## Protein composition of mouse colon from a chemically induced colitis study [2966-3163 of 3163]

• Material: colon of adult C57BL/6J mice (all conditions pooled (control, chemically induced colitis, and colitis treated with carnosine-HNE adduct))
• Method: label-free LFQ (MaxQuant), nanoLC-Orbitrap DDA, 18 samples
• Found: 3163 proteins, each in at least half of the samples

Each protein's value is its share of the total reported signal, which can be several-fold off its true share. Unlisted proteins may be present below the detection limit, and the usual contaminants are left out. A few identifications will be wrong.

Rank	Symbol	Amount (ppm)	Found in
2966	Inpp1	5.1	14/18
2967	Adam9	5.1	14/18
2968	Cept1	5.1	11/18
2969	Kpna1	5.1	15/18
2970	Ppip5k2	5.1	14/18
2971	Eif2b3	5.1	12/18
2972	Prkra	5.1	12/18
2973	Tha1	5.1	11/18
2974	Pdk1	5	12/18
2975	Hcls1	5	9/18
2976	Thoc6	5	12/18
2977	Qtrt1	5	11/18
2978	Ints3	5	10/18
2979	Scgn	5	12/18
2980	Arl2	5	11/18
2981	Faah	5	11/18
2982	Ncapd2	4.9	15/18
2983	Skt	4.9	12/18
2984	Lss	4.8	14/18
2985	Hmgn1	4.8	10/18
2986	Filip1l	4.8	9/18
2987	Dhx32	4.8	10/18
2988	Lsm7	4.8	10/18
2989	Rragc	4.8	15/18
2990	Mtmr9	4.7	15/18
2991	Exoc5	4.7	14/18
2992	Lars2	4.7	11/18
2993	Osbpl9	4.7	9/18
2994	Ctps2	4.7	12/18
2995	Brcc3	4.7	14/18
2996	Wdr48	4.7	11/18
2997	Yes1	4.7	12/18
2998	Brix1	4.7	11/18
2999	Snx27	4.7	10/18
3000	Nrm	4.7	10/18
3001	Itpr1	4.7	10/18
3002	Dctn5	4.7	9/18
3003	Vkorc1l1	4.7	13/18
3004	Rbm15	4.6	18/18
3005	Ncf1	4.6	14/18
3006	Prkcb	4.6	13/18
3007	Stam	4.6	13/18
3008	Nolc1	4.6	9/18
3009	Bspry	4.6	10/18
3010	Chmp1b2/Chmp1b1	4.6	13/18
3011	Nfs1	4.6	12/18
3012	Map1lc3b	4.6	12/18
3013	Slc12a7	4.6	10/18
3014	Sccpdh	4.6	11/18
3015	Dpp9	4.5	15/18
3016	Snap29	4.5	14/18
3017	Thoc2	4.5	11/18
3018	Pi4ka	4.5	12/18
3019	Txnip	4.5	10/18
3020	Ufsp2	4.5	10/18
3021	Dolpp1	4.5	13/18
3022	Slc35a3	4.5	14/18
3023	Akap12	4.5	9/18
3024	Gigyf2	4.5	10/18
3025	Isg15	4.5	13/18
3026	Prrc2c	4.4	13/18
3027	Mrpl58	4.4	14/18
3028	Lsm3	4.4	16/18
3029	Scfd2	4.3	12/18
3030	Slc25a22	4.3	15/18
3031	Golim4	4.3	12/18
3032	Rnf14	4.3	12/18
3033	Ncf4	4.3	11/18
3034	Cutc	4.3	14/18
3035	Sh3gl1	4.3	9/18
3036	Mms19	4.3	16/18
3037	Dpm3	4.3	15/18
3038	Arfgef3	4.3	11/18
3039	Mrps31	4.3	11/18
3040	Nup107	4.3	10/18
3041	Gfm2	4.3	16/18
3042	Selenoo	4.2	9/18
3043	Tmlhe	4.2	13/18
3044	Tmem30a	4.2	16/18
3045	Tomm34	4.2	10/18
3046	Mrpl11	4.2	11/18
3047	Inf2	4.2	13/18
3048	Kyat1	4.2	12/18
3049	Kcmf1	4.2	14/18
3050	Mrps25	4.1	12/18
3051	Cyria	4.1	12/18
3052	Nup214	4.1	12/18
3053	Znf326	4.1	9/18
3054	Ubl5	4.1	10/18
3055	Cers6	4.1	16/18
3056	Bin1	4	12/18
3057	Aaas	3.9	11/18
3058	Steap3	3.9	10/18
3059	Chmp6	3.9	13/18
3060	Rptor	3.8	11/18
3061	Fcgrt	3.8	11/18
3062	Satb2	3.8	11/18
3063	Arpc1a	3.8	9/18
3064	Tmem126a	3.8	16/18
3065	Nedd4l	3.8	12/18
3066	Nudt14	3.7	9/18
3067	Arhgap45	3.7	9/18
3068	Ergic3	3.7	14/18
3069	Defa11/Defa15/Defa9/…	3.7	9/18
3070	Atg4b	3.7	10/18
3071	Sart1	3.7	11/18
3072	Tex264	3.7	12/18
3073	Duox2	3.7	9/18
3074	Usp24	3.6	11/18
3075	Prpf40a	3.6	9/18
3076	Apbb1ip	3.6	15/18
3077	Dapk3	3.5	12/18
3078	Slc39a11	3.5	10/18
3079	Washc4	3.5	11/18
3080	Ppp2r5c	3.5	9/18
3081	Glod5	3.5	9/18
3082	Commd5	3.5	12/18
3083	Ppat	3.4	10/18
3084	Exosc1	3.4	18/18
3085	Igkv8-28	3.4	12/18
3086	Limd1	3.4	9/18
3087	Ighv1-82	3.4	9/18
3088	Aspscr1	3.4	9/18
3089	Wasl	3.4	12/18
3090	Thap4	3.4	9/18
3091	Efnb1	3.4	10/18
3092	Hspa12b	3.4	13/18
3093	Pgam5	3.3	13/18
3094	Spink1	3.3	10/18
3095	Snap25	3.3	12/18
3096	Enpep	3.2	11/18
3097	Sting1	3.2	9/18
3098	Pter	3.2	9/18
3099	Faf1	3.2	10/18
3100	Slc50a1	3.2	10/18
3101	Ifih1	3.1	11/18
3102	Hspbp1	3.1	9/18
3103	Tsg101	3.1	9/18
3104	Syn2	3	9/18
3105	Relch	3	9/18
3106	Slc33a1	3	11/18
3107	Plpp2	2.9	12/18
3108	Mrps2	2.9	9/18
3109	Tprkb	2.9	10/18
3110	Htt	2.8	11/18
3111	Cnpy4	2.8	11/18
3112	Nup35	2.8	10/18
3113	Kif2a	2.8	9/18
3114	Ube3a	2.8	10/18
3115	Cd82	2.7	15/18
3116	Dtd1	2.7	10/18
3117	Rfc5	2.7	12/18
3118	Dpp4	2.7	9/18
3119	Sra1	2.7	11/18
3120	Armc8	2.6	14/18
3121	Git1	2.6	10/18
3122	Cpsf3	2.6	9/18
3123	Smc4	2.6	9/18
3124	Gnpda2	2.5	9/18
3125	Elmo3	2.5	9/18
3126	Golga7	2.5	10/18
3127	Pld1	2.5	16/18
3128	Ptpn2	2.4	10/18
3129	Mrpl14	2.4	11/18
3130	Wdr18	2.4	9/18
3131	Inpp5d	2.3	10/18
3132	Fxr2	2.3	9/18
3133	Eif4g3	2.3	9/18
3134	Nfkb2	2.2	11/18
3135	Srsf4	2.2	10/18
3136	Tspan14	2.2	11/18
3137	Vps51	2.2	11/18
3138	Tia1	2.2	11/18
3139	Vamp7	2.1	9/18
3140	Ado	2	11/18
3141	Uba7	2	10/18
3142	Msh6	2	9/18
3143	Jagn1	1.9	13/18
3144	Heatr5b	1.9	9/18
3145	Prpf38b	1.8	9/18
3146	Serpind1	1.8	11/18
3147	Sfxn5	1.8	14/18
3148	Smarcc1	1.7	12/18
3149	Plpp3	1.7	10/18
3150	Arhgef38	1.7	13/18
3151	Cyp2c65	1.6	9/18
3152	Tigar	1.6	10/18
3153	Plaat3	1.5	9/18
3154	Fam210a	1.5	11/18
3155	Acp2	1.5	10/18
3156	Myef2	1.4	9/18
3157	Cpsf7	1.4	11/18
3158	Kdelr2	1.2	9/18
3159	Btk	1.1	13/18
3160	Vwf	0.74	11/18
3161	Efr3a	0.68	12/18
3162	Mrs2	0.64	10/18
3163	Serpinb6b	0.52	9/18